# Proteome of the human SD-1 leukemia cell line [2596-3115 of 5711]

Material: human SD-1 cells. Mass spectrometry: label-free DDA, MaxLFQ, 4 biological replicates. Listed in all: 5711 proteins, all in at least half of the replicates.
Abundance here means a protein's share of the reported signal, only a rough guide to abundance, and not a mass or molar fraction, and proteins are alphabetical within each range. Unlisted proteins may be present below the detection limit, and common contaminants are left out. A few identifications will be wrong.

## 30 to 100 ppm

| Gene | Description |
| --- | --- |
| AAK1 | AP2-associated protein kinase 1 |
| AAMP | Angio-associated migratory cell protein |
| ABCB10 | ATP-binding cassette sub-family B member 10, mitochondrial |
| ABCB7 | Iron-sulfur clusters transporter ABCB7, mitochondrial |
| ABHD10 | Palmitoyl-protein thioesterase ABHD10, mitochondrial |
| ABI1 | Abl interactor 1 |
| ABR | Active breakpoint cluster region-related protein |
| ABRAXAS2 | BRISC complex subunit Abraxas 2 |
| ACAA1 | 3-ketoacyl-CoA thiolase, peroxisomal |
| ACACA | Acetyl-CoA carboxylase 1 |
| ACOT13 | Acyl-coenzyme A thioesterase 13 |
| ACOT9 | Acyl-coenzyme A thioesterase 9, mitochondrial |
| ADD3 | Gamma-adducin |
| AGPAT3 | 1-acyl-sn-glycerol-3-phosphate acyltransferase gamma |
| AK4 | Adenylate kinase 4, mitochondrial |
| AK6 | Adenylate kinase isoenzyme 6 |
| AKAP13 | A-kinase anchor protein 13 |
| ALDH3A2 | Aldehyde dehydrogenase family 3 member A2 |
| ALDH4A1 | Delta-1-pyrroline-5-carboxylate dehydrogenase, mitochondrial |
| ALDH6A1 | Methylmalonate-semialdehyde/malonate-semialdehyde dehydrogenase [acylating], mitochondrial |
| ALG1 | Chitobiosyldiphosphodolichol beta-mannosyltransferase |
| ALKBH2 | DNA oxidative demethylase ALKBH2 |
| ANAPC1 | Anaphase-promoting complex subunit 1 |
| ANAPC7 | Anaphase-promoting complex subunit 7 |
| ANKLE2 | Ankyrin repeat and LEM domain-containing protein 2 |
| AP2S1 | AP-2 complex subunit sigma |
| AP3M1 | AP-3 complex subunit mu-1 |
| AP3S1 | AP-3 complex subunit sigma-1 |
| APOE | Apolipoprotein E |
| ARF6 | ADP-ribosylation factor 6 |
| ARFGAP1 | ADP-ribosylation factor GTPase-activating protein 1 |
| ARFGEF2 | Brefeldin A-inhibited guanine nucleotide-exchange protein 2 |
| ARFIP1 | Arfaptin-1 |
| ARID3A | AT-rich interactive domain-containing protein 3A |
| ARIH1 | E3 ubiquitin-protein ligase ARIH1 |
| ARL1 | ADP-ribosylation factor-like protein 1 |
| ARL3 | ADP-ribosylation factor-like protein 3 |
| ARMC8 | Armadillo repeat-containing protein 8 |
| ARMT1 | Damage-control phosphatase ARMT1 |
| ASCC2 | Activating signal cointegrator 1 complex subunit 2 |
| ATF1 | Cyclic AMP-dependent transcription factor ATF-1 |
| ATP6V0D1 | V-type proton ATPase subunit d 1 |
| ATP6V1G1 | V-type proton ATPase subunit G 1 |
| ATP6V1H | V-type proton ATPase subunit H |
| ATRIP | ATR-interacting protein |
| AURKB | Aurora kinase B |
| BAG1 | BAG family molecular chaperone regulator 1 |
| BAG5 | BAG family molecular chaperone regulator 5 |
| BCL2L13 | Bcl-2-like protein 13 |
| BDH1 | D-beta-hydroxybutyrate dehydrogenase, mitochondrial |
| BIN2 | Bridging integrator 2 |
| BNIP1 | Vesicle transport protein SEC20 |
| BPTF | Nucleosome-remodeling factor subunit BPTF |
| BRD2 | Bromodomain-containing protein 2 |
| BUD31 | Protein BUD31 homolog |
| C19orf25 | UPF0449 protein C19orf25 |
| CALCOCO2 | Calcium-binding and coiled-coil domain-containing protein 2 |
| CASP2 | Caspase-2 |
| CASP7 | Caspase-7 |
| CCDC137 | Coiled-coil domain-containing protein 137 |
| CCDC88A | Girdin |
| CCDC9 | Coiled-coil domain-containing protein 9 |
| CD2BP2 | CD2 antigen cytoplasmic tail-binding protein 2 |
| CD40 | Tumor necrosis factor receptor superfamily member 5 |
| CDC16 | Cell division cycle protein 16 homolog |
| CDC23 | Cell division cycle protein 23 homolog |
| CDC27 | Cell division cycle protein 27 homolog |
| CDK4 | Cyclin-dependent kinase 4 |
| CDKN2AIP | CDKN2A-interacting protein |
| CERS2 | Ceramide synthase 2 |
| CHCHD4 | Mitochondrial intermembrane space import and assembly protein 40 |
| CHD3 | Chromodomain-helicase-DNA-binding protein 3 |
| CHLSN | Protein cholesin |
| CHMP2A | Charged multivesicular body protein 2a |
| CKAP2 | Cytoskeleton-associated protein 2 |
| CLPTM1L | Lipid scramblase CLPTM1L |
| CMTR1 | Cap-specific mRNA (nucleoside-2'-O-)-methyltransferase 1 |
| CNOT2 | CCR4-NOT transcription complex subunit 2 |
| CNOT3 | CCR4-NOT transcription complex subunit 3 |
| COMMD8 | COMM domain-containing protein 8 |
| COMMD9 | COMM domain-containing protein 9 |
| CORO1B | Coronin-1B |
| COX6A1 | Cytochrome c oxidase subunit 6A1, mitochondrial |
| COX7A2L | Cytochrome c oxidase subunit 7A2-like, mitochondrial |
| COX7B | Cytochrome c oxidase subunit 7B, mitochondrial |
| CPPED1 | Serine/threonine-protein phosphatase CPPED1 |
| CREBBP | CREB-binding protein |
| CRLF3 | Cytokine receptor-like factor 3 |
| CROCC | Rootletin |
| CTCF | Transcriptional repressor CTCF |
| CTSA | Lysosomal protective protein |
| CUL5 | Cullin-5 |
| CUTA | Protein CutA |
| CXXC1 | CXXC-type zinc finger protein 1 |
| CYP51A1 | Lanosterol 14-alpha demethylase |
| DBR1 | Lariat debranching enzyme |
| DBT | Lipoamide acyltransferase component of branched-chain alpha-keto acid dehydrogenase complex, mitochondrial |
| DCTN3 | Dynactin subunit 3 |
| DCUN1D5 | DCN1-like protein 5 |
| DDHD1 | Phospholipase DDHD1 |
| DDX28 | Probable ATP-dependent RNA helicase DDX28 |
| DDX31 | ATP-dependent DNA helicase DDX31 |
| DDX51 | ATP-dependent RNA helicase DDX51 |
| DENND1C | DENN domain-containing protein 1C |
| DERL1 | Derlin-1 |
| DHRS4 | Dehydrogenase/reductase SDR family member 4 |
| DHX8 | ATP-dependent RNA helicase DHX8 |
| DIP2B | Disco-interacting protein 2 homolog B |
| DIS3L2 | DIS3-like exonuclease 2 |
| DOK1 | Docking protein 1 |
| DRAP1 | Dr1-associated corepressor |
| DSTN | Destrin |
| DUS3L | tRNA-dihydrouridine(47) synthase [NAD(P)(+)]-like |
| DYNLRB1 | Dynein light chain roadblock-type 1 |
| ECE1 | Endothelin-converting enzyme 1 |
| EIF2B4 | Translation initiation factor eIF2B subunit delta |
| EIF4G3 | Eukaryotic translation initiation factor 4 gamma 3 |
| ELP3 | Elongator complex protein 3 |
| EML3 | Echinoderm microtubule-associated protein-like 3 |
| EMSY | BRCA2-interacting transcriptional repressor EMSY |
| EXOSC2 | Exosome complex component RRP4 |
| EXOSC3 | Exosome complex component RRP40 |
| EXOSC9 | Exosome complex component RRP45 |
| FAHD1 | Oxaloacetate tautomerase FAHD1, mitochondrial |
| FAM98A | Protein FAM98A |
| FANCD2 | Fanconi anemia group D2 protein |
| FIS1 | Mitochondrial fission 1 protein |
| FLAD1 | FAD synthase |
| FLYWCH2 | FLYWCH family member 2 |
| FTL | Ferritin light chain |
| GALE | UDP-glucose 4-epimerase |
| GATM | Glycine amidinotransferase, mitochondrial |
| GBP4 | Guanylate-binding protein 4 |
| GCLC | Glutamate--cysteine ligase catalytic subunit |
| GDI1 | Rab GDP dissociation inhibitor alpha |
| GGA3 | ADP-ribosylation factor-binding protein GGA3 |
| GID8 | Glucose-induced degradation protein 8 homolog |
| GLB1 | Beta-galactosidase |
| GLMN | Glomulin |
| GMIP | GEM-interacting protein |
| GMPR2 | GMP reductase 2 |
| GNB2 | Guanine nucleotide-binding protein G(I)/G(S)/G(T) subunit beta-2 |
| GNPNAT1 | Glucosamine 6-phosphate N-acetyltransferase |
| GNS | N-acetylglucosamine-6-sulfatase |
| GOLM1 | Golgi membrane protein 1 |
| GOPC | Golgi-associated PDZ and coiled-coil motif-containing protein |
| GOSR1 | Golgi SNAP receptor complex member 1 |
| GPKOW | G-patch domain and KOW motifs-containing protein |
| GTF3C2 | General transcription factor 3C polypeptide 2 |
| GTF3C4 | General transcription factor 3C polypeptide 4 |
| GTPBP10 | GTP-binding protein 10 |
| GUSB | Beta-glucuronidase |
| HACD2 | Very-long-chain (3R)-3-hydroxyacyl-CoA dehydratase 2 |
| HEATR5B | HEAT repeat-containing protein 5B |
| HEBP2 | Heme-binding protein 2 |
| HERC2 | E3 ubiquitin-protein ligase HERC2 |
| HERC4 | Probable E3 ubiquitin-protein ligase HERC4 |
| HEXIM1 | Protein HEXIM1 |
| HIKESHI | Protein Hikeshi |
| HIRIP3 | HIRA-interacting protein 3 |
| HMG20A | High mobility group protein 20A |
| HMMR | Hyaluronan mediated motility receptor |
| HPCAL1 | Hippocalcin-like protein 1 |
| HTATIP2 | Protein HTATIP2 |
| IKBKB | Inhibitor of nuclear factor kappa-B kinase subunit beta |
| ILVBL | 2-hydroxyacyl-CoA lyase 2 |
| IMP3 | U3 small nucleolar ribonucleoprotein protein IMP3 |
| INCENP | Inner centromere protein |
| INTS4 | Integrator complex subunit 4 |
| INTS5 | Integrator complex subunit 5 |
| IPO8 | Importin-8 |
| IRF2BP1 | Interferon regulatory factor 2-binding protein 1 |
| IRGQ | Immunity-related GTPase family Q protein |
| ISY1 | Pre-mRNA-splicing factor ISY1 homolog |
| ITPR1 | Inositol 1,4,5-trisphosphate-gated calcium channel ITPR1 |
| IWS1 | Protein IWS1 homolog |
| KDM2A | Lysine-specific demethylase 2A |
| KIF22 | Kinesin-like protein KIF22 |
| KIFBP | KIF-binding protein |
| KNOP1 | Lysine-rich nucleolar protein 1 |
| KNTC1 | Kinetochore-associated protein 1 |
| KRAS | GTPase KRas |
| LANCL1 | Glutathione S-transferase LANCL1 |
| LANCL2 | LanC-like protein 2 |
| LIMD1 | LIM domain-containing protein 1 |
| LMO7 | LIM domain only protein 7 |
| LRRC8C | Volume-regulated anion channel subunit LRRC8C |
| LTV1 | Protein LTV1 homolog |
| LYPLAL1 | Lysophospholipase-like protein 1 |
| MAIP1 | m-AAA protease-interacting protein 1, mitochondrial |
| MAN2A1 | Alpha-mannosidase 2 |
| MAP2K4 | Dual specificity mitogen-activated protein kinase kinase 4 |
| MAP3K7 | Mitogen-activated protein kinase kinase kinase 7 |
| MARK2 | Serine/threonine-protein kinase MARK2 |
| MAVS | Mitochondrial antiviral-signaling protein |
| MB21D2 | Nucleotidyltransferase MB21D2 |
| MBD3 | Methyl-CpG-binding domain protein 3 |
| MCRIP1 | Mapk-regulated corepressor-interacting protein 1 |
| ME1 | NADP-dependent malic enzyme |
| MED1 | Mediator of RNA polymerase II transcription subunit 1 |
| METTL13 | eEF1A lysine and N-terminal methyltransferase |
| METTL3 | N(6)-adenosine-methyltransferase catalytic subunit METTL3 |
| MMAB | Corrinoid adenosyltransferase MMAB |
| MMUT | Methylmalonyl-CoA mutase, mitochondrial |
| MON2 | Protein MON2 homolog |
| MORC2 | ATPase MORC2 |
| MOV10 | Helicase MOV-10 |
| MRPL23 | Large ribosomal subunit protein uL23m |
| MRPL24 | Large ribosomal subunit protein uL24m |
| MRPL27 | Large ribosomal subunit protein bL27m |
| MRPL30 | Large ribosomal subunit protein uL30m |
| MRPL4 | Large ribosomal subunit protein uL4m |
| MRPL41 | Large ribosomal subunit protein mL41 |
| MRPL42 | Large ribosomal subunit protein mL42 |
| MRPS15 | Small ribosomal subunit protein uS15m |
| MRPS18B | Small ribosomal subunit protein mS40 |
| MTPAP | Poly(A) RNA polymerase, mitochondrial |
| MVD | Diphosphomevalonate decarboxylase |
| MVK | Mevalonate kinase |
| MYO1F | Unconventional myosin-If |
| NAPG | Gamma-soluble NSF attachment protein |
| NARS2 | Asparaginyl-tRNA synthetase |
| NBAS | NBAS subunit of NRZ tethering complex |
| NCAPD3 | Condensin-2 complex subunit D3 |
| NDUFAF1 | Complex I intermediate-associated protein 30, mitochondrial |
| NDUFB3 | NADH dehydrogenase [ubiquinone] 1 beta subcomplex subunit 3 |
| NDUFB4 | NADH dehydrogenase [ubiquinone] 1 beta subcomplex subunit 4 |
| NDUFB5 | NADH dehydrogenase [ubiquinone] 1 beta subcomplex subunit 5, mitochondrial |
| NDUFS4 | NADH dehydrogenase [ubiquinone] iron-sulfur protein 4, mitochondrial |
| NDUFS5 | NADH dehydrogenase [ubiquinone] iron-sulfur protein 5 |
| NDUFS8 | NADH dehydrogenase [ubiquinone] iron-sulfur protein 8, mitochondrial |
| NEK7 | Serine/threonine-protein kinase Nek7 |
| NGDN | Neuroguidin |
| NHLRC2 | NHL repeat-containing protein 2 |
| NIF3L1 | NIF3-like protein 1 |
| NIPSNAP3A | Protein NipSnap homolog 3A |
| NMRAL1 | NmrA-like family domain-containing protein 1 |
| NOL9 | Polynucleotide 5'-hydroxyl-kinase NOL9 |
| NOP53 | Ribosome biogenesis protein NOP53 |
| NPTN | Neuroplastin |
| NQO1 | NAD(P)H dehydrogenase [quinone] 1 |
| NR3C1 | Glucocorticoid receptor |
| NSUN4 | 5-cytosine rRNA methyltransferase NSUN4 |
| NT5C | 5'(3')-deoxyribonucleotidase, cytosolic type |
| NTMT1 | N-terminal Xaa-Pro-Lys N-methyltransferase 1 |
| NUBP1 | Cytosolic Fe-S cluster assembly factor NUBP1 |
| NUDCD2 | NudC domain-containing protein 2 |
| NUDCD3 | NudC domain-containing protein 3 |
| NUDT2 | Bis(5'-nucleosyl)-tetraphosphatase [asymmetrical] |
| NUDT4 | Diphosphoinositol polyphosphate phosphohydrolase 2 |
| NVL | Nuclear valosin-containing protein-like |
| OCIAD2 | OCIA domain-containing protein 2 |
| OGFOD1 | Prolyl 3-hydroxylase OGFOD1 |
| ORC2 | Origin recognition complex subunit 2 |
| OSBPL9 | Oxysterol-binding protein-related protein 9 |
| OVCA2 | Esterase OVCA2 |
| PACS1 | Phosphofurin acidic cluster sorting protein 1 |
| PATL1 | Protein PAT1 homolog 1 |
| PBK | Lymphokine-activated killer T-cell-originated protein kinase |
| PCF11 | Pre-mRNA cleavage complex 2 protein Pcf11 |
| PCID2 | PCI domain-containing protein 2 |
| PDIA5 | Protein disulfide-isomerase A5 |
| PELO | Protein pelota homolog |
| PEX14 | Peroxisomal membrane protein PEX14 |
| PFDN4 | Prefoldin subunit 4 |
| PIGS | GPI-anchor transamidase component PIGS |
| PIK3C3 | Phosphatidylinositol 3-kinase catalytic subunit type 3 |
| PINX1 | PIN2/TERF1-interacting telomerase inhibitor 1 |
| PLD1 | Phospholipase D1 |
| PLK1 | Serine/threonine-protein kinase PLK1 |
| PLOD3 | Multifunctional procollagen lysine hydroxylase and glycosyltransferase LH3 |
| PM20D2 | Xaa-Arg dipeptidase |
| POFUT1 | GDP-fucose protein O-fucosyltransferase 1 |
| POGZ | Pogo transposable element with ZNF domain |
| POLE3 | DNA polymerase epsilon subunit 3 |
| POLR2J/POLR2J2/POLR2J3 | DNA-directed RNA polymerase II subunit RPB11-a |
| PPHLN1 | Periphilin-1 |
| PPIL2 | RING-type E3 ubiquitin-protein ligase PPIL2 |
| PPIL3 | Peptidyl-prolyl cis-trans isomerase-like 3 |
| PPIL4 | Peptidyl-prolyl cis-trans isomerase-like 4 |
| PPIP5K2 | Inositol hexakisphosphate and diphosphoinositol-pentakisphosphate kinase 2 |
| PPP1R14B | Protein phosphatase 1 regulatory subunit 14B |
| PPP3R1 | Calcineurin subunit B type 1 |
| PREB | Guanine nucleotide-exchange factor SEC12 |
| PRKD2 | Serine/threonine-protein kinase D2 |
| PRMT3 | Protein arginine N-methyltransferase 3 |
| PRP4K | Serine/threonine-protein kinase PRP4 homolog |
| PRRC1 | Protein PRRC1 |
| PSTPIP2 | Proline-serine-threonine phosphatase-interacting protein 2 |
| PTMS | Parathymosin |
| PTPN2 | Tyrosine-protein phosphatase non-receptor type 2 |
| PTPN7 | Tyrosine-protein phosphatase non-receptor type 7 |
| PTRHD1 | Putative peptidyl-tRNA hydrolase PTRHD1 |
| PUDP | Pseudouridine-5'-phosphatase |
| PYCR3 | Pyrroline-5-carboxylate reductase 3 |
| QKI | KH domain-containing RNA-binding protein QKI |
| RAB5B | Ras-related protein Rab-5B |
| RABGAP1L | Rab GTPase-activating protein 1-like |
| RABL6 | Rab-like protein 6 |
| RACGAP1 | Rac GTPase-activating protein 1 |
| RAF1 | RAF proto-oncogene serine/threonine-protein kinase |
| RBM19 | Probable RNA-binding protein 19 |
| RBM5 | RNA-binding protein 5 |
| RCL1 | RNA 3'-terminal phosphate cyclase-like protein |
| RDH11 | Retinol dehydrogenase 11 |
| RFT1 | Man(5)GlcNAc(2)-PP-dolichol translocation protein RFT1 |
| RLIG1 | RNA ligase 1 |
| RMDN1 | Regulator of microtubule dynamics protein 1 |
| RNF123 | E3 ubiquitin-protein ligase RNF123 |
| RNF126 | E3 ubiquitin-protein ligase RNF126 |
| RNF214 | RING finger protein 214 |
| RNMT | mRNA cap guanine-N(7) methyltransferase |
| RPP30 | Ribonuclease P protein subunit p30 |
| RPRD1A | Regulation of nuclear pre-mRNA domain-containing protein 1A |
| RPUSD2 | Pseudouridylate synthase RPUSD2 |
| RSF1 | Remodeling and spacing factor 1 |
| SAAL1 | Protein SAAL1 |
| SBNO1 | Protein strawberry notch homolog 1 |
| SCAMP1 | Secretory carrier-associated membrane protein 1 |
| SCCPDH | Saccharopine dehydrogenase-like oxidoreductase |
| SCO2 | Protein SCO2 homolog, mitochondrial |
| SCPEP1 | Retinoid-inducible serine carboxypeptidase |
| SDF4 | 45 kDa calcium-binding protein |
| SEC24B | Protein transport protein Sec24B |
| SEC61G | Protein transport protein Sec61 subunit gamma |
| SETD3 | Actin-histidine N-methyltransferase |
| SFSWAP | Splicing factor, suppressor of white-apricot homolog |
| SH3GL1 | Endophilin-A2 |
| SHOC2 | Leucine-rich repeat protein SHOC-2 |
| SIPA1 | Signal-induced proliferation-associated protein 1 |
| SLC25A20 | Mitochondrial carnitine/acylcarnitine carrier protein |
| SLC25A22 | Mitochondrial glutamate carrier 1 |
| SMAP | Small acidic protein |
| SMARCB1 | SWI/SNF-related matrix-associated actin-dependent regulator of chromatin subfamily B member 1 |
| SMC6 | Structural maintenance of chromosomes protein 6 |
| SMNDC1 | Survival of motor neuron-related-splicing factor 30 |
| SNAPIN | SNARE-associated protein Snapin |
| SNX12 | Sorting nexin-12 |
| SNX27 | Sorting nexin-27 |
| SPAG5 | Sperm-associated antigen 5 |
| SPAG7 | Sperm-associated antigen 7 |
| SPARC | SPARC |
| SPATS2L | SPATS2-like protein |
| SPCS1 | Signal peptidase complex subunit 1 |
| SRBD1 | S1 RNA-binding domain-containing protein 1 |
| SREK1 | Splicing regulatory glutamine/lysine-rich protein 1 |
| SRP19 | Signal recognition particle 19 kDa protein |
| STAG1 | Cohesin subunit SA-1 |
| STAU2 | Double-stranded RNA-binding protein Staufen homolog 2 |
| STING1 | Stimulator of interferon genes protein |
| STX5 | Syntaxin-5 |
| STX8 | Syntaxin-8 |
| SUGP1 | SURP and G-patch domain-containing protein 1 |
| SUGP2 | SURP and G-patch domain-containing protein 2 |
| SURF6 | Surfeit locus protein 6 |
| SYNRG | Synergin gamma |
| SYPL1 | Synaptophysin-like protein 1 |
| TACO1 | Translational activator of cytochrome c oxidase 1 |
| TBC1D4 | TBC1 domain family member 4 |
| TBK1 | Serine/threonine-protein kinase TBK1 |
| TERF2 | Telomeric repeat-binding factor 2 |
| TEX264 | Testis-expressed protein 264 |
| TFB2M | Dimethyladenosine transferase 2, mitochondrial |
| TGOLN2 | Trans-Golgi network integral membrane protein 2 |
| THEMIS2 | Protein THEMIS2 |
| THOC6 | THO complex subunit 6 |
| THTPA | Thiamine-triphosphatase |
| TIA1 | Cytotoxic granule associated RNA binding protein TIA1 |
| TIMM8A | Mitochondrial import inner membrane translocase subunit Tim8 A |
| TJP2 | Tight junction protein 2 |
| TK1 | Thymidine kinase |
| TM9SF4 | Transmembrane 9 superfamily member 4 |
| TMCO1 | Calcium load-activated calcium channel |
| TMED4 | Transmembrane emp24 domain-containing protein 4 |
| TMED7/TICAM2 | Transmembrane emp24 domain-containing protein 7 |
| TOE1 | Target of EGR1 protein 1 |
| TONSL | Tonsoku-like protein |
| TP53RK | EKC/KEOPS complex subunit TP53RK |
| TPP1 | Tripeptidyl-peptidase 1 |
| TRA2A | Transformer-2 protein homolog alpha |
| TRAM1 | Translocating chain-associated membrane protein 1 |
| TRIM21 | E3 ubiquitin-protein ligase TRIM21 |
| TRIM26 | Tripartite motif-containing protein 26 |
| TRIM33 | E3 ubiquitin-protein ligase TRIM33 |
| TRIP11 | Thyroid receptor-interacting protein 11 |
| TRIP4 | Activating signal cointegrator 1 |
| TRMT2A | tRNA (uracil-5-)-methyltransferase homolog A |
| TSG101 | Tumor susceptibility gene 101 protein |
| TSTD1 | Thiosulfate:glutathione sulfurtransferase |
| TTC27 | Tetratricopeptide repeat protein 27 |
| TUBA8 | Tubulin alpha-8 chain |
| TXN2 | Thioredoxin, mitochondrial |
| UAP1 | UDP-N-acetylhexosamine pyrophosphorylase |
| UBE2C | Ubiquitin-conjugating enzyme E2 C |
| UBE3C | Ubiquitin-protein ligase E3C |
| UBE4B | Ubiquitin conjugation factor E4 B |
| UBFD1 | Ubiquitin domain-containing protein UBFD1 |
| UBQLN2 | Ubiquilin-2 |
| UPF3B | Regulator of nonsense transcripts 3B |
| URB2 | Unhealthy ribosome biogenesis protein 2 homolog |
| USP19 | Ubiquitin carboxyl-terminal hydrolase 19 |
| UTP25 | U3 small nucleolar RNA-associated protein 25 homolog |
| UTP3 | Something about silencing protein 10 |
| VARS2 | Valine--tRNA ligase, mitochondrial |
| VPS11 | Vacuolar protein sorting-associated protein 11 homolog |
| VPS16 | Vacuolar protein sorting-associated protein 16 homolog |
| VPS25 | Vacuolar protein-sorting-associated protein 25 |
| VPS26B | Vacuolar protein sorting-associated protein 26B |
| VPS28 | Vacuolar protein sorting-associated protein 28 homolog |
| VPS33B | Vacuolar protein sorting-associated protein 33B |
| VPS35L | VPS35 endosomal protein-sorting factor-like |
| VTA1 | Vacuolar protein sorting-associated protein VTA1 homolog |
| VTI1B | Vesicle transport through interaction with t-SNAREs homolog 1B |
| WAC | WW domain-containing adapter protein with coiled-coil |
| WASHC2A | WASH complex subunit 2A |
| WASHC4 | WASH complex subunit 4 |
| WASHC5 | WASH complex subunit 5 |
| WDR44 | WD repeat-containing protein 44 |
| WDR55 | WD repeat-containing protein 55 |
| WTAP | Pre-mRNA-splicing regulator WTAP |
| XPC | DNA repair protein complementing XP-C cells |
| XPO4 | Exportin-4 |
| YES1 | Tyrosine-protein kinase Yes |
| ZC3H13 | Zinc finger CCCH domain-containing protein 13 |
| ZC3HC1 | Zinc finger C3HC-type protein 1 |
| ZNF143 | Zinc finger protein 143 |

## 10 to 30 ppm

| Gene name | Protein name |
| --- | --- |
| ACSL5 | Long-chain-fatty-acid--CoA ligase 5 |
| ACTR8 | Actin-related protein 8 |
| ANKRD17 | Ankyrin repeat domain-containing protein 17 |
| ANKRD28 | Serine/threonine-protein phosphatase 6 regulatory ankyrin repeat subunit A |
| ANO6 | Anoctamin-6 |
| APIP | Methylthioribulose-1-phosphate dehydratase |
| APTX | Aprataxin |
| ARHGAP35 | Rho GTPase-activating protein 35 |
| ARID1B | AT-rich interactive domain-containing protein 1B |
| ARMC1 | Armadillo repeat-containing protein 1 |
| BUD23 | 18S rRNA (guanine-N(7))-methyltransferase |
| C1orf50 | Uncharacterized protein C1orf50 |
| CCDC43 | Coiled-coil domain-containing protein 43 |
| CCDC93 | Coiled-coil domain-containing protein 93 |
| CDK9 | Cyclin-dependent kinase 9 |
| CHID1 | Chitinase domain-containing protein 1 |
| CHMP7 | Charged multivesicular body protein 7 |
| CHP1 | Calcineurin B homologous protein 1 |
| CIAO2B | Cytosolic iron-sulfur assembly component 2B |
| CKS1B | Cyclin-dependent kinases regulatory subunit 1 |
| CMSS1 | Protein CMSS1 |
| COIL | Coilin |
| CPNE2 | Copine-2 |
| DIAPH2 | Protein diaphanous homolog 2 |
| DLG1 | Disks large homolog 1 |
| DNAJB12 | DnaJ homolog subfamily B member 12 |
| DNAJB6 | DnaJ homolog subfamily B member 6 |
| DNAJC10 | DnaJ homolog subfamily C member 10 |
| DTD1 | D-aminoacyl-tRNA deacylase 1 |
| EBI3 | Interleukin-27 subunit beta |
| EDRF1 | Erythroid differentiation-related factor 1 |
| ELF1 | ETS-related transcription factor Elf-1 |
| ERCC2 | General transcription and DNA repair factor IIH helicase subunit XPD |
| EXOC1 | Exocyst complex component 1 |
| EXOSC5 | Exosome complex component RRP46 |
| FN3KRP | Ketosamine-3-kinase |
| HAX1 | HCLS1-associated protein X-1 |
| HIBADH | 3-hydroxyisobutyrate dehydrogenase, mitochondrial |
| HPDL | 4-hydroxyphenylpyruvate dioxygenase-like protein |
| IMP4 | U3 small nucleolar ribonucleoprotein protein IMP4 |
| INTS9 | Integrator complex subunit 9 |
| IRF3 | Interferon regulatory factor 3 |
| LEMD2 | LEM domain-containing protein 2 |
| LYN | Tyrosine-protein kinase Lyn |
| LYRM7 | Complex III assembly factor LYRM7 |
| LYSMD2 | LysM and putative peptidoglycan-binding domain-containing protein 2 |
| MBOAT7 | Membrane-bound acylglycerophosphatidylinositol O-acyltransferase MBOAT7 |
| MED23 | Mediator of RNA polymerase II transcription subunit 23 |
| MEF2D | Myocyte-specific enhancer factor 2D |
| METTL1 | tRNA (guanine-N(7)-)-methyltransferase |
| MICOS13 | MICOS complex subunit MIC13 |
| MRPL2 | Large ribosomal subunit protein uL2m |
| MRPL28 | Large ribosomal subunit protein bL28m |
| MRPS10 | Small ribosomal subunit protein uS10m |
| MRPS17 | Small ribosomal subunit protein uS17m |
| NDUFAF3 | NADH dehydrogenase [ubiquinone] 1 alpha subcomplex assembly factor 3 |
| NENF | Neudesin |
| NPC2 | NPC intracellular cholesterol transporter 2 |
| NSD2 | Histone-lysine N-methyltransferase NSD2 |
| NUB1 | NEDD8 ultimate buster 1 |
| NUDT1 | Oxidized purine nucleoside triphosphate hydrolase |
| NUDT9 | ADP-ribose pyrophosphatase, mitochondrial |
| ORC3 | Origin recognition complex subunit 3 |
| OTUD6B | Deubiquitinase OTUD6B |
| PAXX | Protein PAXX |
| PEX19/DCAF8 | Peroxisomal biogenesis factor 19 |
| PIK3AP1 | Phosphoinositide 3-kinase adapter protein 1 |
| POLD3 | DNA polymerase delta subunit 3 |
| POLR1D | DNA-directed RNA polymerases I and III subunit RPAC2 |
| POLR1F | DNA-directed RNA polymerase I subunit RPA43 |
| POLR3A | DNA-directed RNA polymerase III subunit RPC1 |
| PPME1 | Protein phosphatase methylesterase 1 |
| PPP4C | Serine/threonine-protein phosphatase 4 catalytic subunit |
| PURA | Transcriptional activator protein Pur-alpha |
| RAD18 | E3 ubiquitin-protein ligase RAD18 |
| RBM42 | RNA-binding protein 42 |
| SEMA4A | Semaphorin-4A |
| SLC25A19 | Mitochondrial thiamine pyrophosphate carrier |
| SLC43A3 | Equilibrative nucleobase transporter 1 |
| SLC7A5 | Large neutral amino acids transporter small subunit 1 |
| SMARCD1 | SWI/SNF-related matrix-associated actin-dependent regulator of chromatin subfamily D member 1 |
| SNX17 | Sorting nexin-17 |
| SPC24 | Kinetochore protein Spc24 |
| SPTLC2 | Serine palmitoyltransferase 2 |
| TRAF3IP3 | TRAF3-interacting JNK-activating modulator |
| TRMT61A | tRNA (adenine(58)-N(1))-methyltransferase catalytic subunit TRMT61A |
| UBE2T | Ubiquitin-conjugating enzyme E2 T |
| UBXN4 | UBX domain-containing protein 4 |
| USP3 | Ubiquitin carboxyl-terminal hydrolase 3 |
| VPS18 | Vacuolar protein sorting-associated protein 18 homolog |
| VPS33A | Vacuolar protein sorting-associated protein 33A |
| WDR70 | WD repeat-containing protein 70 |
| YTHDC2 | 3'-5' RNA helicase YTHDC2 |
| ZNF622 | Cytoplasmic 60S subunit biogenesis factor ZNF622 |